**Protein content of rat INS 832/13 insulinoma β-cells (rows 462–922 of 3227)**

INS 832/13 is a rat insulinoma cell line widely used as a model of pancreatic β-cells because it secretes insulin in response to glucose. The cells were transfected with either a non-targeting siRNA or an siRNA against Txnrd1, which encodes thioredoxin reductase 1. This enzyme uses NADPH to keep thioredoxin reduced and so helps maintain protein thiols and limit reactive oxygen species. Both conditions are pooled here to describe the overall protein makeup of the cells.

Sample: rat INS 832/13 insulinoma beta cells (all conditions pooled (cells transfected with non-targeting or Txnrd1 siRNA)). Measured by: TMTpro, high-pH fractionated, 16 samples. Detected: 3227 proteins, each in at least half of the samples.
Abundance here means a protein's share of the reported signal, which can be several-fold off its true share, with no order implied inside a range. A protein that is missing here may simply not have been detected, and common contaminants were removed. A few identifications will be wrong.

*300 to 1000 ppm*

* Abcd3
* Acadvl
* Actn1
* Actr3
* Anxa6
* Ap2m1
* Arfgef1
* Atox1
* Atp2b1
* Atp5f1d
* Atp6v0a1
* Atp6v1b2
* Atp6v1e1
* Bag6
* Camk2b
* Capzb
* Cbr1
* Cdc37
* Cdc5l
* Chd5
* Clta
* Cnn3
* Copg1
* Cotl1
* Cpd
* Cstb
* Ctnnbl1
* Cttn
* Dbn1
* Dek
* Dhfr
* Diaph1
* Dnaja1
* Dnaja2
* Dnajb11
* Dpysl5
* Eif3d
* Eif3g
* Eif3j
* Eif5b
* Etf1
* Etfb
* Fbl
* Fxr1
* Gaa
* Gcg
* Get3
* Gfm1
* Glg1
* Glod4
* Got1
* Gss
* Hdac1
* Hnrnph1
* Hp1bp3
* Hsd17b4
* Huwe1
* Iapp
* Ilf2
* Impdh2
* Isyna1
* Itgb1
* Klc1
* Lap3
* Lasp1
* Letm1
* Lman1
* Lta4h
* Magoh
* Maob
* Mat2a
* Mcm6
* Mvd
* Myl12b/Myl9
* Myl6
* Nedd4
* Nln
* Nsf
* Nt5c2
* Nudt21
* Nudt5
* Nup155
* Nutf2
* Oga
* Ogdh
* Ola1
* Pdap1
* Pfkm
* Pfkp
* Pgam5
* Pgd
* Picalm
* Plaa
* Ppm1g
* Ppp1ca
* Prps2
* Psip1
* Psma6
* Psmb5
* Psmc4
* Psme1
* Ptms
* Puf60
* Pycr2
* Qars1
* Rab18
* Rab5a
* Reep5
* Rnpep
* Rpl36
* Rplp1
* Safb
* Sars1
* Sdha
* Sdhb
* Sec22b
* Septin9
* Skp1
* Slc25a11
* Slk
* Smarca4
* Srsf2
* Strap
* Stxbp1
* Tecr
* Tfam
* Timm44
* Tmed10
* Tmed2
* Tmed7
* Tra2b
* Tubb2a/Tubb2b
* Tubb4b
* Uqcrc1
* Uso1
* Usp7
* Vps29

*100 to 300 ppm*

* Aarsd1
* Abcf1
* Acaa2
* Acad9
* Acadm
* Acads
* Acbd3
* Adh5
* Adk
* Adnp
* Afdn
* Aifm1
* Akap12
* Akap13
* Akap8
* Akt1
* Aldh3a2
* Anp32b
* Ap1m2
* Ap2s1
* Arf4
* Arf5
* Arfgap2
* Arfip1
* Arglu1
* Arl8b
* Arpc1b
* Arpc5
* Arpc5l
* Arsb
* Atad1
* Atl3
* Atp2a3
* Atp5f1e
* Atp5if1
* Atp5me
* Atp5mg
* Atp6v0c
* Basp1
* Bdh1
* Bin1
* Blvra
* Brix1
* Bzw1
* Bzw2
* C1qbp
* Capza1
* Cast
* Ccdc47
* Cd2ap
* Cd63
* Cdc42
* Cdc42bpb
* Cdc73
* Cdh1
* Celf1
* Chdh
* Ckmt1
* Clic1
* Clip1
* Clip2
* Cmas
* Cmtr1
* Cndp2
* Cops2
* Cops4
* Cox5b
* Cox6c2/Cox6c1
* Cox7a2
* Cox7c
* Cpt2
* Crnkl1
* Csnk2a1
* Cux1
* Cyb5a
* Czib
* Dbi
* Dbnl
* Ddt
* Decr1
* Dkc1
* Dlat
* Dld
* Dnajc3
* Dnajc8
* Dnmt3a
* Dpp7
* Dync1i2
* Dync1li1
* Dynll1
* Ece1
* Echdc1
* Edc4
* Edf1
* Ehd1
* Eif1a
* Eif3h
* Eif3i
* Eif4e
* Elp1
* Enpp5
* Erap1
* Erlin2
* Ero1a
* Esrp1
* Etfa
* Etfdh
* Exoc4
* Faf1
* Fkbp1a
* Fn1
* Fth1
* Fuca1
* G6pdx
* Gap43
* Gar1
* Gch1
* Ggh
* Gmfb
* Gnai2
* Gnaq
* Gnl3
* Grb2
* Grpel1
* Gsn
* Gsr
* Gstm7
* Gstz1
* Hcfc1
* Hdgf
* Hdgfl2
* Hexa
* Hexb
* Hmgcs1
* Hmgn2
* Hnrnpdl
* Hnrnph2
* Hprt1
* Idh1
* Idh3a
* Idh3B
* Ik
* Ivd
* Jup
* Kif2a
* Lamp1
* Lamp2
* Larp7
* Ldhb
* Lgals2
* Lig1
* Lnpep
* Manba
* Manf
* Map1a
* Map2k1
* Map4
* Mapk3
* Mapre3
* Marcksl1
* Mesd
* Metap2
* Minpp1
* Mogs
* Morf4l2
* Msh2
* Mtpn
* Muc13
* Myo1c
* Naa11
* Naa25
* Nampt
* Nap1l1
* Napa
* Ncbp1
* Nckap1
* Ndufa9
* Ndufs2
* Nenf
* Nfs1
* Nmral1
* Nop58
* Nploc4
* Nrdc
* Nudt4
* Nup50
* Nup98
* Oat
* Ogt
* Otub1
* Oxct1
* P16391 – RT1 class I histocompatibility antigen, AA alpha chain
* P56571 – ES1 protein homolog, mitochondrial
* Pacc1
* Pcmt1
* Pcp4
* Pcyox1
* Pdcl3
* Pdha1
* Pdhb
* Pds5a
* Pes1
* Pfdn2
* Pfkfb2
* Pgls
* Pick1
* Plrg1
* Pola1
* Ppp1r12a
* Ppp2cb
* Ppp2r1b
* Ppp2r2a
* Ppp5c
* Ppp6c
* Prdx3
* Prepl
* Prkacb
* Prkag1
* Prkar2a
* Prp4k
* Prpf6
* Psap
* Psma2
* Psmb1
* Psmb2
* Psmb3
* Psmb4
* Psmb7
* Psph
* Ptges3
* Ptpn1
* Ptpn11
* Rab1b
* Rab35
* Rab3a
* Rab3gap2
* Rab4a
* Rac1
* Rad50
* Rbm4b
* Rbm8a
* Ripor2/Ftl1
* Rnf40
* Rock1
* Rpl21
* Rpl28
* Rpl30
* Rpl36a
* Rps20
* Rps23
* Rps26
* Rps5
* Ruvbl1
* Rwdd1
* S100a5
* Sacm1l
* Samm50
* Sarnp
* Sbno1
* Scaf4
* Sccpdh
* Scfd1
* Scg3
* Scyl1
* Sec11a
* Sec61a1
* Septin7
* Sgta
* Sh3gl1
* Shank3
* Shtn1
* Slc25a12
* Smarce1
* Snca
* Snx3
* Sod2
* Spr
* Srp54
* Srsf5
* Srsf9
* Ssr4
* Stat3
* Sumo2
* Suox
* Synj1
* Synpo2
* Tbrg4
* Tcea1
* Tes
* Tgm2
* Tjp1
* Tm9sf4
* Tmed9
* Tmpo
* Tmx2
* Tomm34
* Tpd52l2
* Trappc3
* Trip13
* Tsg101
* Tuba4a
* Twf1
* Txndc12
* Ubqln1
* Ubr5
* Ubxn1
* Ubxn4
* Ufd1
* Ufl1
* Ufm1
* Unc45a
* Uqcrfs1
* Usp15
* Vamp2
* Vamp7
* Vapb
* Vgf
* Vps4a
* Xab2
* Ybx1
* Ykt6
* Ywhab
* Ywhaq
* Zwint